# GLYMA_13G291800 (Seed biotin-containing protein SBP65) in Glycine max

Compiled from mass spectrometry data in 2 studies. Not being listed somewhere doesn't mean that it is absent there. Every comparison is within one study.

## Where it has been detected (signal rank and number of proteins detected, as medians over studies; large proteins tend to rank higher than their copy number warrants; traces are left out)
* tempeh (microbial community with Glycine max) — no. 28 of 1100 (1 study)
* tofu — no. 43 of 1300 (1 study)
* miso (microbial community with Glycine max) — no. 82 of 1200 (1 study)

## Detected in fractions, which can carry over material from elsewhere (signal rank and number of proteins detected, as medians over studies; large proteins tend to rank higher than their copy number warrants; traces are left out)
* seed, protein isolate — no. 25 of 220 (1 study)